EF1-A (Elongation factor 1-alpha), Zea mays

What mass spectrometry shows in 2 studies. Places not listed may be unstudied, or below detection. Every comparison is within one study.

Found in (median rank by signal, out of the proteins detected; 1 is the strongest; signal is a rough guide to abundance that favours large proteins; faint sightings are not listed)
* embryo  no. 37 of 1700 (1 study)
* callus  no. 71 of 1400 (1 study)
* leaf  no. 75 of 1500 (1 study)

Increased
* leaves of popcorn maize seedlings of the osmotic-sensitive inbred line 1877-3; PEG osmotic stress vs control in sensitive line: 1.7x (n=3)